**FUNDC1 FUN14 domain containing 1 in Sus scrofa**

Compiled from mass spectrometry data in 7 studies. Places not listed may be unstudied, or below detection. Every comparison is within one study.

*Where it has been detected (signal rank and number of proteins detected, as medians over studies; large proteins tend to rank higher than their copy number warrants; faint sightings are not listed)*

stomach fundus [rank 360 of 2400 (1 study)]
stomach pylorus [rank 670 of 3000 (1 study)]
jejunum [rank 760 of 3500 (1 study)]
ileum [rank 850 of 3300 (1 study)]
duodenum [rank 1000 of 3500 (1 study)]
proximal colon [rank 1000 of 3500 (1 study)]
right atrium [rank 2100 of 5200 (1 study)]
left atrium [rank 2200 of 5200 (1 study)]
granulosa cells [rank 2100 of 4300 (1 study)]
left ventricle [rank 2600 of 5000 (1 study)]
longissimus dorsi muscle [rank 2800 of 5100 (1 study)]
right ventricle [rank 2800 of 5000 (1 study)]
lung [rank 3200 of 6100 (1 study)]
pancreas [rank 4000 of 6900 (1 study)]
pancreatic ductal organoids [rank 5300 of 8300 (1 study)]